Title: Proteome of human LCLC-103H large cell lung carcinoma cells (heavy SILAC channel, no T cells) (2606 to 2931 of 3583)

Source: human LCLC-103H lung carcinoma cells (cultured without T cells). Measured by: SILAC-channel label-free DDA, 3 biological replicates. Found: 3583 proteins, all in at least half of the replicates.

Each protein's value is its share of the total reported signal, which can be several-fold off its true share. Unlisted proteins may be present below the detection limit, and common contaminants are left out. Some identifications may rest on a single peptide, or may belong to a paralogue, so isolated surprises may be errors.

  POLDIP2 (Polymerase delta-interacting protein 2): 12 ppm
  NLN (Neurolysin, mitochondrial): 12 ppm
  LMAN2L (VIP36-like protein): 12 ppm
  DHX16 (Pre-mRNA-splicing factor ATP-dependent RNA helicase DHX16): 12 ppm
  TGFBI (Transforming growth factor-beta-induced protein ig-h3): 12 ppm
  TFB2M (Dimethyladenosine transferase 2, mitochondrial): 12 ppm
  RWDD1 (RWD domain-containing protein 1): 12 ppm
  NUP188 (Nucleoporin NUP188): 12 ppm
  EXOC7 (Exocyst complex component 7): 12 ppm
  WDR26 (WD repeat-containing protein 26): 12 ppm
  KRR1 (KRR1 small subunit processome component homolog): 12 ppm
  CHMP6 (Charged multivesicular body protein 6): 12 ppm
  RPL7L1 (Ribosomal protein uL30-like): 12 ppm
  ILKAP (Integrin-linked kinase-associated serine/threonine phosphatase 2C): 12 ppm
  RNF126 (E3 ubiquitin-protein ligase RNF126): 12 ppm
  SPCS3 (Signal peptidase complex subunit 3): 12 ppm
  C8orf82 (UPF0598 protein C8orf82): 12 ppm
  DDX50 (ATP-dependent RNA helicase DDX50): 12 ppm
  MRPL9 (Large ribosomal subunit protein bL9m): 12 ppm
  BSDC1 (BSD domain-containing protein 1): 12 ppm
  BCL2L1 (Bcl-2-like protein 1): 12 ppm
  GOLIM4 (Golgi integral membrane protein 4): 12 ppm
  UTP18 (U3 small nucleolar RNA-associated protein 18 homolog): 12 ppm
  CUL3 (Cullin-3): 12 ppm
  AGTRAP (Type-1 angiotensin II receptor-associated protein): 12 ppm
  HNRNPLL (Heterogeneous nuclear ribonucleoprotein L-like): 12 ppm
  PSPH (Phosphoserine phosphatase): 12 ppm
  RNF113A (E3 ubiquitin-protein ligase RNF113A): 12 ppm
  NMD3 (60S ribosomal export protein NMD3): 12 ppm
  RCL1 (RNA 3'-terminal phosphate cyclase-like protein): 12 ppm
  FASTKD2 (FAST kinase domain-containing protein 2, mitochondrial): 12 ppm
  H6PD (GDH/6PGL endoplasmic bifunctional protein): 12 ppm
  XPNPEP1 (Xaa-Pro aminopeptidase 1): 12 ppm
  NUBP2 (Cytosolic Fe-S cluster assembly factor NUBP2): 12 ppm
  C1orf52 (UPF0690 protein C1orf52): 11 ppm
  DNAJC10 (DnaJ homolog subfamily C member 10): 11 ppm
  NDUFB5 (NADH dehydrogenase [ubiquinone] 1 beta subcomplex subunit 5, mitochondrial): 11 ppm
  PRKACB (cAMP-dependent protein kinase catalytic subunit beta): 11 ppm
  FAM210A (Protein FAM210A): 11 ppm
  INIP (SOSS complex subunit C): 11 ppm
  MPST (3-mercaptopyruvate sulfurtransferase): 11 ppm
  MRPS26 (Small ribosomal subunit protein mS26): 11 ppm
  MRPS5 (Small ribosomal subunit protein uS5m): 11 ppm
  NDUFS7 (NADH dehydrogenase [ubiquinone] iron-sulfur protein 7, mitochondrial): 11 ppm
  OXSM (3-oxoacyl-[acyl-carrier-protein] synthase, mitochondrial): 11 ppm
  UTP15 (U3 small nucleolar RNA-associated protein 15 homolog): 11 ppm
  CTBP1 (C-terminal-binding protein 1): 11 ppm
  CHLSN (Protein cholesin): 11 ppm
  MAPK9 (Mitogen-activated protein kinase 9): 11 ppm
  TCIRG1 (V-type proton ATPase 116 kDa subunit a 3): 11 ppm
  PPP1R14C (Protein phosphatase 1 regulatory subunit 14C): 11 ppm
  PPM1B (Protein phosphatase 1B): 11 ppm
  EIF4EBP1 (Eukaryotic translation initiation factor 4E-binding protein 1): 11 ppm
  RAB31 (Ras-related protein Rab-31): 11 ppm
  FMR1 (Fragile X messenger ribonucleoprotein 1): 11 ppm
  CHCHD5 (Coiled-coil-helix-coiled-coil-helix domain-containing protein 5): 11 ppm
  ISOC1 (Isochorismatase domain-containing protein 1): 11 ppm
  POLR2A (DNA-directed RNA polymerase II subunit RPB1): 11 ppm
  PPM1F (Protein phosphatase 1F): 11 ppm
  AP1B1 (AP-1 complex subunit beta-1): 11 ppm
  NNT (NAD(P) transhydrogenase, mitochondrial): 11 ppm
  ARMC10 (Armadillo repeat-containing protein 10): 11 ppm
  MT-ATP8 (ATP synthase F(0) complex subunit 8): 11 ppm
  SNTB2 (Beta-2-syntrophin): 11 ppm
  CNOT1 (CCR4-NOT transcription complex subunit 1): 11 ppm
  DDX52 (Probable ATP-dependent RNA helicase DDX52): 11 ppm
  SP1 (Transcription factor Sp1): 11 ppm
  DCTN3 (Dynactin subunit 3): 11 ppm
  TFIP11 (Tuftelin-interacting protein 11): 11 ppm
  GNA13 (Guanine nucleotide-binding protein subunit alpha-13): 11 ppm
  EIF2B2 (Translation initiation factor eIF2B subunit beta): 11 ppm
  SUPV3L1 (ATP-dependent RNA helicase SUPV3L1, mitochondrial): 11 ppm
  GMPR2 (GMP reductase 2): 11 ppm
  COQ9 (Ubiquinone biosynthesis protein COQ9, mitochondrial): 11 ppm
  LRWD1 (Leucine-rich repeat and WD repeat-containing protein 1): 11 ppm
  PALS2 (Protein PALS2): 11 ppm
  VMA21 (Vacuolar ATPase assembly integral membrane protein VMA21): 11 ppm
  MRPS11 (Small ribosomal subunit protein uS11m): 11 ppm
  CT45A10 (Cancer/testis antigen family 45 member A10): 11 ppm
  CAV2 (Caveolin-2): 11 ppm
  PRR14L (Protein PRR14L): 11 ppm
  CD109 (CD109 antigen): 11 ppm
  RAP2C (Ras-related protein Rap-2c): 11 ppm
  RGS10 (Regulator of G-protein signaling 10): 11 ppm
  RPP30 (Ribonuclease P protein subunit p30): 11 ppm
  NELFB (Negative elongation factor B): 11 ppm
  ARHGEF16 (Rho guanine nucleotide exchange factor 16): 11 ppm
  LLPH (Protein LLP homolog): 11 ppm
  NMNAT1 (Nicotinamide/nicotinic acid mononucleotide adenylyltransferase 1): 11 ppm
  DDX43 (Probable ATP-dependent RNA helicase DDX43): 11 ppm
  GLA (Alpha-galactosidase A): 11 ppm
  CIAO1 (Probable cytosolic iron-sulfur protein assembly protein CIAO1): 11 ppm
  TAF7 (Transcription initiation factor TFIID subunit 7): 11 ppm
  YIPF5 (Protein YIPF5): 11 ppm
  MMP14 (Matrix metalloproteinase-14): 10 ppm
  LSM12 (Protein LSM12): 10 ppm
  MEA1 (Male-enhanced antigen 1): 10 ppm
  MRPL32 (Large ribosomal subunit protein bL32m): 10 ppm
  CTSS (Cathepsin S): 10 ppm
  ESF1 (ESF1 homolog): 10 ppm
  DPM1 (Dolichol-phosphate mannosyltransferase subunit 1): 10 ppm
  PTPRK (Receptor-type tyrosine-protein phosphatase kappa): 10 ppm
  TSPY1 (Testis-specific Y-encoded protein 1): 10 ppm
  AUP1 (Lipid droplet-regulating VLDL assembly factor AUP1): 10 ppm
  SZRD1 (SUZ RNA-binding domain-containing): 10 ppm
  NOL10 (Nucleolar protein 10): 10 ppm
  AAGAB (Alpha- and gamma-adaptin-binding protein p34): 10 ppm
  THOC6 (THO complex subunit 6): 10 ppm
  PLEKHO2 (Pleckstrin homology domain-containing family O member 2): 10 ppm
  ZC3H13 (Zinc finger CCCH domain-containing protein 13): 10 ppm
  OGFOD1 (Prolyl 3-hydroxylase OGFOD1): 10 ppm
  DNAAF5 (Dynein axonemal assembly factor 5): 10 ppm
  UBL5 (Ubiquitin-like protein 5): 10 ppm
  STAT6 (Signal transducer and activator of transcription 6): 10 ppm
  SMARCD2 (SWI/SNF-related matrix-associated actin-dependent regulator of chromatin subfamily D member 2): 10 ppm
  RBMS1 (RNA-binding motif, single-stranded-interacting protein 1): 10 ppm
  PPP3CA (Protein phosphatase 3 catalytic subunit alpha): 10 ppm
  UBE2O ((E3-independent) E2 ubiquitin-conjugating enzyme): 10 ppm
  NCAPD2 (Condensin complex subunit 1): 10 ppm
  KLC2 (Kinesin light chain 2): 10 ppm
  POU2F1 (POU domain, class 2, transcription factor 1): 10 ppm
  MAGEA1 (Melanoma-associated antigen 1): 10 ppm
  MYADM (Myeloid-associated differentiation marker): 10 ppm
  TAB2 (TGF-beta-activated kinase 1 and MAP3K7-binding protein 2): 10 ppm
  PHLDB2 (Pleckstrin homology-like domain family B member 2): 10 ppm
  DDX42 (ATP-dependent RNA helicase DDX42): 10 ppm
  UBE4A (Ubiquitin conjugation factor E4 A): 9.9 ppm
  GET4 (Golgi to ER traffic protein 4 homolog): 9.9 ppm
  CDC42EP3 (Cdc42 effector protein 3): 9.9 ppm
  NEK9 (Serine/threonine-protein kinase Nek9): 9.9 ppm
  APOL2 (Apolipoprotein L2): 9.9 ppm
  AXL (Tyrosine-protein kinase receptor UFO): 9.9 ppm
  BCKDHA (2-oxoisovalerate dehydrogenase subunit alpha, mitochondrial): 9.8 ppm
  NEGR1 (Neuronal growth regulator 1): 9.8 ppm
  RAB12 (Ras-related protein Rab-12): 9.7 ppm
  VMP1 (Vacuole membrane protein 1): 9.7 ppm
  SLK (STE20-like serine/threonine-protein kinase): 9.7 ppm
  MRPL21 (Large ribosomal subunit protein bL21m): 9.7 ppm
  COPS9 (COP9 signalosome complex subunit 9): 9.7 ppm
  PARN (Poly(A)-specific ribonuclease PARN): 9.7 ppm
  GBF1 (Golgi-specific brefeldin A-resistance guanine nucleotide exchange factor 1): 9.7 ppm
  SORT1 (Sortilin): 9.7 ppm
  SDHAF2 (Succinate dehydrogenase assembly factor 2, mitochondrial): 9.6 ppm
  PRKAA1 (5'-AMP-activated protein kinase catalytic subunit alpha-1): 9.6 ppm
  BROX (BRO1 domain-containing protein BROX): 9.6 ppm
  ZMAT2 (Zinc finger matrin-type protein 2): 9.6 ppm
  TEX10 (Testis-expressed protein 10): 9.6 ppm
  NRP1 (Neuropilin-1): 9.6 ppm
  SCD (Stearoyl-CoA desaturase): 9.6 ppm
  PHACTR4 (Phosphatase and actin regulator 4): 9.5 ppm
  CLPTM1 (Putative lipid scramblase CLPTM1): 9.5 ppm
  STX6 (Syntaxin-6): 9.4 ppm
  NXF1 (Nuclear RNA export factor 1): 9.4 ppm
  VIRMA (Protein virilizer homolog): 9.4 ppm
  DTD1 (D-aminoacyl-tRNA deacylase 1): 9.4 ppm
  CANT1 (Soluble calcium-activated nucleotidase 1): 9.4 ppm
  FAM98A (Protein FAM98A): 9.4 ppm
  GOLGA1 (Golgin subfamily A member 1): 9.4 ppm
  MYL9 (Myosin regulatory light polypeptide 9): 9.3 ppm
  CDC37L1 (Hsp90 co-chaperone Cdc37-like 1): 9.3 ppm
  RETREG3 (Reticulophagy regulator 3): 9.3 ppm
  CLCC1 (Chloride channel CLIC-like protein 1): 9.2 ppm
  NRP2 (Neuropilin-2): 9.1 ppm
  ATF1 (Cyclic AMP-dependent transcription factor ATF-1): 9.1 ppm
  RBM22 (Pre-mRNA-splicing factor RBM22): 9.1 ppm
  HIGD2A (HIG1 domain family member 2A, mitochondrial): 9.1 ppm
  FAR1 (Fatty acyl-CoA reductase 1): 9 ppm
  MRPS10 (Small ribosomal subunit protein uS10m): 9 ppm
  INTS5 (Integrator complex subunit 5): 9 ppm
  ALG13 (UDP-N-acetylglucosamine transferase subunit ALG13): 9 ppm
  SDHC (Succinate dehydrogenase cytochrome b560 subunit, mitochondrial): 9 ppm
  BRAT1 (Integrator complex assembly factor BRAT1): 9 ppm
  MTCH1 (Mitochondrial carrier homolog 1): 9 ppm
  MYO1D (Unconventional myosin-Id): 9 ppm
  MYO18A (Unconventional myosin-XVIIIa): 8.9 ppm
  ASS1 (Argininosuccinate synthase): 8.9 ppm
  EML4 (Echinoderm microtubule-associated protein-like 4): 8.9 ppm
  MALT1 (Mucosa-associated lymphoid tissue lymphoma translocation protein 1): 8.9 ppm
  TBCE (Tubulin-specific chaperone E): 8.9 ppm
  PIP4K2C (Phosphatidylinositol 5-phosphate 4-kinase type-2 gamma): 8.9 ppm
  CDC42EP1 (Cdc42 effector protein 1): 8.9 ppm
  AGA (N(4)-(beta-N-acetylglucosaminyl)-L-asparaginase): 8.9 ppm
  VPS25 (Vacuolar protein-sorting-associated protein 25): 8.8 ppm
  LYRM2 (LYR motif-containing protein 2): 8.8 ppm
  PDS5A (Sister chromatid cohesion protein PDS5 homolog A): 8.8 ppm
  INTS3 (Integrator complex subunit 3): 8.8 ppm
  DRG2 (Developmentally-regulated GTP-binding protein 2): 8.8 ppm
  TRIM23 (E3 ubiquitin-protein ligase TRIM23): 8.8 ppm
  TXLNG (Gamma-taxilin): 8.8 ppm
  GATAD2B (Transcriptional repressor p66-beta): 8.8 ppm
  NOC3L (Nucleolar complex protein 3 homolog): 8.8 ppm
  GEMIN2 (Gem-associated protein 2): 8.7 ppm
  ADAM17 (Disintegrin and metalloproteinase domain-containing protein 17): 8.7 ppm
  MCCC1 (Methylcrotonoyl-CoA carboxylase subunit alpha, mitochondrial): 8.7 ppm
  GTF3C4 (General transcription factor 3C polypeptide 4): 8.7 ppm
  KCMF1 (E3 ubiquitin-protein ligase KCMF1): 8.7 ppm
  TMEM41B (Transmembrane protein 41B): 8.7 ppm
  PRP4K (Serine/threonine-protein kinase PRP4 homolog): 8.7 ppm
  COMMD8 (COMM domain-containing protein 8): 8.6 ppm
  ACSS2 (Acetyl-coenzyme A synthetase, cytoplasmic): 8.6 ppm
  C8orf33 (UPF0488 protein C8orf33): 8.6 ppm
  MPI (Mannose-6-phosphate isomerase): 8.6 ppm
  CLTCL1 (Clathrin heavy chain 2): 8.6 ppm
  ADPGK (ADP-dependent glucokinase): 8.6 ppm
  DDA1 (DET1- and DDB1-associated protein 1): 8.5 ppm
  NDUFAF1 (Complex I intermediate-associated protein 30, mitochondrial): 8.5 ppm
  VPS4A (Vacuolar protein sorting-associated protein 4A): 8.5 ppm
  GLIPR2 (Golgi-associated plant pathogenesis-related protein 1): 8.5 ppm
  SEC24A (Protein transport protein Sec24A): 8.5 ppm
  EXOC3 (Exocyst complex component 3): 8.5 ppm
  GNAQ (Guanine nucleotide-binding protein G(q) subunit alpha): 8.5 ppm
  NCBP2 (Nuclear cap-binding protein subunit 2): 8.4 ppm
  KYAT3 (Kynurenine--oxoglutarate transaminase 3): 8.4 ppm
  SCAMP4 (Secretory carrier-associated membrane protein 4): 8.4 ppm
  NUDT4/NUDT11/NUDT10 (Diphosphoinositol polyphosphate phosphohydrolase 2): 8.4 ppm
  GDAP1 (Ganglioside-induced differentiation-associated protein 1): 8.4 ppm
  KIF2A (Kinesin-like protein KIF2A): 8.3 ppm
  ACSL5 (Long-chain-fatty-acid--CoA ligase 5): 8.3 ppm
  REPS1 (RalBP1-associated Eps domain-containing protein 1): 8.3 ppm
  TRA2A (Transformer-2 protein homolog alpha): 8.3 ppm
  TPMT (Thiopurine S-methyltransferase): 8.3 ppm
  ITGB5 (Integrin beta-5): 8.3 ppm
  TXNDC9 (Thioredoxin domain-containing protein 9): 8.3 ppm
  MLF2 (Myeloid leukemia factor 2): 8.3 ppm
  CXADR (Coxsackievirus and adenovirus receptor): 8.2 ppm
  EPHB2 (Ephrin type-B receptor 2): 8.2 ppm
  SCAF11 (Protein SCAF11): 8.2 ppm
  ECHDC1 (Ethylmalonyl-CoA decarboxylase): 8.2 ppm
  RPS6KA3 (Ribosomal protein S6 kinase alpha-3): 8.2 ppm
  ABLIM1 (Actin-binding LIM protein 1): 8.2 ppm
  GEMIN5 (Gem-associated protein 5): 8.2 ppm
  MAK16 (Protein MAK16 homolog): 8.2 ppm
  SPAG7 (Sperm-associated antigen 7): 8.2 ppm
  POLR2E (DNA-directed RNA polymerases I, II, and III subunit RPABC1): 8.2 ppm
  POLR2J/POLR2J3/POLR2J2 (DNA-directed RNA polymerase II subunit RPB11-a): 8.1 ppm
  SLC25A12 (Electrogenic aspartate/glutamate antiporter SLC25A12, mitochondrial): 8.1 ppm
  EMC3 (ER membrane protein complex subunit 3): 8.1 ppm
  EXOC2 (Exocyst complex component 2): 8.1 ppm
  MRPL57 (Large ribosomal subunit protein mL63): 8 ppm
  PSME3IP1 (PSME3-interacting protein): 8 ppm
  PPP2R1B (Serine/threonine-protein phosphatase 2A 65 kDa regulatory subunit A beta isoform): 8 ppm
  CTAG2 (Cancer/testis antigen 2): 8 ppm
  MRPL18 (Large ribosomal subunit protein uL18m): 8 ppm
  ASNS (Asparagine synthetase [glutamine-hydrolyzing]): 8 ppm
  PUS1 (Pseudouridylate synthase 1 homolog): 8 ppm
  CDC123 (Translation initiation factor eIF2 assembly protein): 7.9 ppm
  LRRC1 (Leucine-rich repeat-containing protein 1): 7.9 ppm
  CDK1 (Cyclin-dependent kinase 1): 7.9 ppm
  GNB4 (Guanine nucleotide-binding protein subunit beta-4): 7.9 ppm
  RBPMS (RNA-binding protein with multiple splicing): 7.9 ppm
  SSX2 (Protein SSX2): 7.9 ppm
  CMC4 (Cx9C motif-containing protein 4): 7.8 ppm
  SLIT1 (Slit homolog 1 protein): 7.8 ppm
  UBE2R2 (Ubiquitin-conjugating enzyme E2 R2): 7.8 ppm
  APPL1 (DCC-interacting protein 13-alpha): 7.7 ppm
  TSC22D2 (TSC22 domain family protein 2): 7.7 ppm
  TIMM23/TIMM23B (Mitochondrial import inner membrane translocase subunit Tim23): 7.7 ppm
  MRPS18C (Small ribosomal subunit protein bS18m): 7.6 ppm
  TOX4 (TOX high mobility group box family member 4): 7.6 ppm
  RSF1 (Remodeling and spacing factor 1): 7.6 ppm
  MAPK1 (Mitogen-activated protein kinase 1): 7.6 ppm
  PNMA2 (Paraneoplastic antigen Ma2): 7.6 ppm
  NAGK (N-acetyl-D-glucosamine kinase): 7.6 ppm
  HIGD1A/HIGD1C (HIG1 domain family member 1A, mitochondrial): 7.6 ppm
  TFCP2 (Alpha-globin transcription factor CP2): 7.6 ppm
  TGIF2LX/TGIF2LY (Homeobox protein TGIF2LX): 7.5 ppm
  RANGRF (Ran guanine nucleotide release factor): 7.5 ppm
  PPP1R10 (Serine/threonine-protein phosphatase 1 regulatory subunit 10): 7.5 ppm
  EPB41 (Protein 4.1): 7.5 ppm
  GEMIN4 (Gem-associated protein 4): 7.5 ppm
  UQCC1 (Ubiquinol-cytochrome c reductase complex assembly factor 1): 7.5 ppm
  PPOX (Protoporphyrinogen oxidase): 7.5 ppm
  RFC5 (Replication factor C subunit 5): 7.5 ppm
  RETREG2 (Reticulophagy regulator 2): 7.5 ppm
  COPS7B (COP9 signalosome complex subunit 7b): 7.5 ppm
  KDM1A (Lysine-specific histone demethylase 1A): 7.5 ppm
  NDUFB3 (NADH dehydrogenase [ubiquinone] 1 beta subcomplex subunit 3): 7.5 ppm
  TMX2 (Thioredoxin-related transmembrane protein 2): 7.4 ppm
  SAMHD1 (Deoxynucleoside triphosphate triphosphohydrolase SAMHD1): 7.4 ppm
  PLGRKT (Plasminogen receptor (KT)): 7.4 ppm
  PPWD1 (Peptidylprolyl isomerase domain and WD repeat-containing protein 1): 7.4 ppm
  OSBPL9 (Oxysterol-binding protein-related protein 9): 7.4 ppm
  Q6ZTK2 (Putative uncharacterized protein LOC400499): 7.4 ppm
  GTF2E2 (Transcription initiation factor IIE subunit beta): 7.4 ppm
  SUMO3 (Small ubiquitin-related modifier 3): 7.4 ppm
  PLEKHA5 (Pleckstrin homology domain-containing family A member 5): 7.4 ppm
  DNAJC19 (Mitochondrial import inner membrane translocase subunit TIM14): 7.4 ppm
  MAN2A1 (Alpha-mannosidase 2): 7.4 ppm
  ARGLU1 (Arginine and glutamate-rich protein 1): 7.4 ppm
  PIGK (GPI-anchor transamidase): 7.4 ppm
  NOP14 (Nucleolar protein 14): 7.4 ppm
  MRPS21 (Small ribosomal subunit protein bS21m): 7.4 ppm
  USP15 (Ubiquitin carboxyl-terminal hydrolase 15): 7.3 ppm
  DPM3 (Dolichol-phosphate mannosyltransferase subunit 3): 7.3 ppm
  ACOT1/ACOT2 (Acyl-coenzyme A thioesterase 1): 7.3 ppm
  EMP3 (Epithelial membrane protein 3): 7.3 ppm
  ATP13A1 (Endoplasmic reticulum transmembrane helix translocase): 7.3 ppm
  BZW2 (eIF5-mimic protein 1): 7.3 ppm
  PDRG1 (p53 and DNA damage-regulated protein 1): 7.3 ppm
  PITPNB (Phosphatidylinositol transfer protein beta isoform): 7.2 ppm
  QDPR (Dihydropteridine reductase): 7.2 ppm
  QRSL1 (Glutamyl-tRNA(Gln) amidotransferase subunit A, mitochondrial): 7.2 ppm
  PSMG1 (Proteasome assembly chaperone 1): 7.2 ppm
  UTP20 (Small subunit processome component 20 homolog): 7.2 ppm
  PEX3 (Peroxisomal biogenesis factor 3): 7.2 ppm
  PITPNA (Phosphatidylinositol transfer protein alpha isoform): 7.2 ppm
  GCA (Grancalcin): 7.2 ppm
  LYAR (Cell growth-regulating nucleolar protein): 7.2 ppm
  IRF2BP1 (Interferon regulatory factor 2-binding protein 1): 7.2 ppm
  HSF1 (Heat shock factor protein 1): 7.2 ppm
  MEAK7 (MTOR-associated protein MEAK7): 7.1 ppm
  BAD (Bcl2-associated agonist of cell death): 7.1 ppm
  ABHD12 (Lysophosphatidylserine lipase ABHD12): 7.1 ppm
  GCC2 (GRIP and coiled-coil domain-containing protein 2): 7.1 ppm
  FNBP4 (Formin-binding protein 4): 7.1 ppm
  IMP4 (U3 small nucleolar ribonucleoprotein protein IMP4): 7.1 ppm
  SFSWAP (Splicing factor, suppressor of white-apricot homolog): 7.1 ppm
  GATD1 (Glutamine amidotransferase-like class 1 domain-containing protein 1): 7 ppm
  DNAJB4 (DnaJ homolog subfamily B member 4): 7 ppm
  BICD2 (Protein bicaudal D homolog 2): 7 ppm
  LHPP (Phospholysine phosphohistidine inorganic pyrophosphate phosphatase): 7 ppm
  RBM7 (RNA-binding protein 7): 7 ppm
  P3H2 (Prolyl 3-hydroxylase 2): 7 ppm
  SPTLC1 (Serine palmitoyltransferase 1): 7 ppm
  GOLGA5 (Golgin subfamily A member 5): 7 ppm
  MED30 (Mediator of RNA polymerase II transcription subunit 30): 7 ppm